Candida albicans GPX31 (Glutathione peroxidase)

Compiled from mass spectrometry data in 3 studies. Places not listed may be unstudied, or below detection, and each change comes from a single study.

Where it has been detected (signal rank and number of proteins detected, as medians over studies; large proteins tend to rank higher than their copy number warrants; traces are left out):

- cultured cells: no. 610 of 4300 (1 study)

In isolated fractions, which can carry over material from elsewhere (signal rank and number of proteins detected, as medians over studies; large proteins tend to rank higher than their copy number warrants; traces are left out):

- biofilm, extracellular vesicles: no. 120 of 400 (1 study)
- cultured cells, mitochondria: no. 580 of 2000 (1 study)